phoC (Acid phosphatase), Zymomonas mobilis [P14924]

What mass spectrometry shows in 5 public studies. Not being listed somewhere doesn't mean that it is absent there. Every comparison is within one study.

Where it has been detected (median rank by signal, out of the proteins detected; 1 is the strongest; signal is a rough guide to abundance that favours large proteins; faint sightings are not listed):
cultured cells — rank 480 of 1500 (5 studies, 280 to 1000)

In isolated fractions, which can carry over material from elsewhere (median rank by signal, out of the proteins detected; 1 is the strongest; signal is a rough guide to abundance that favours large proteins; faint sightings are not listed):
cultured cells, culture medium — rank 320 of 1200 (1 study)

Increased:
minimal vs rich medium, anaerobic, growth phase — Zymomonas mobilis ZM4 cells grown in minimal medium with glucose vs Zymomonas mobilis ZM4 cells grown in rich medium with glucose — 3.9-fold (n=3)
minimal vs rich medium, anaerobic, stationary phase — Zymomonas mobilis ZM4 cells grown in minimal medium with glucose vs Zymomonas mobilis ZM4 cells grown in rich medium with glucose — 4.1-fold (n=3)
ammonium-limited shift to N2 fixation (2 h) vs ammonium-replete control at 2 h — anaerobic minimal-medium cultures of Zymomonas mobilis ZM4 grown on glucose — 1.5-fold (n=2)

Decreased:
cellobiose-adapted growth vs glucose growth — extracellular fraction (culture supernatant) of Zymomonas mobilis ZM4 expressing Caulobacter crescentus glycosyl hydrolase GH3 — 2.3-fold (n=3)
sucrose-adapted growth vs glucose growth — extracellular fraction (culture supernatant) of Zymomonas mobilis ZM4 expressing Caulobacter crescentus glycosyl hydrolase GH3 — 1.9-fold (n=3)
aerobic vs anaerobic growth, rich medium, growth phase — Zymomonas mobilis ZM4 cells grown in rich medium with glucose — 1.8-fold (n=3)
aerobic vs anaerobic growth, rich medium, stationary phase — Zymomonas mobilis ZM4 cells grown in rich medium with glucose — 2.3-fold (n=3)
25% hydrolysate vs minimal medium — Zymomonas mobilis ZM4 cultures grown anaerobically — 2.1-fold (n=3)
50% hydrolysate vs minimal medium — Zymomonas mobilis ZM4 cultures grown anaerobically — 2.8-fold (n=3)
100% hydrolysate vs minimal medium — Zymomonas mobilis ZM4 cultures grown anaerobically — 7.2-fold (n=3)
0.6 M ethanol vs untreated minimal medium — Zymomonas mobilis ZM4 cultures grown anaerobically — 1.6-fold (n=3); this study has 3 more such comparisons